## EML1 (EMAP like 1), Chlorocebus sabaeus

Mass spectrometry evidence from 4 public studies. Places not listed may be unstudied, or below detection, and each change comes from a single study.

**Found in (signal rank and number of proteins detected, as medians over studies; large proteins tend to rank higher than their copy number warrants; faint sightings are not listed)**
- Vero E6 cells [rank 2000 of 5100 (2 studies, 1400 to 2600)]
- Vero E6 cells (Chlorocebus sabaeus with Severe acute respiratory syndrome coronavirus 2) [rank 2400 of 4400 (3 studies, 2200 to 2800)]
- COS-7 cells [rank 4800 of 7900 (1 study)]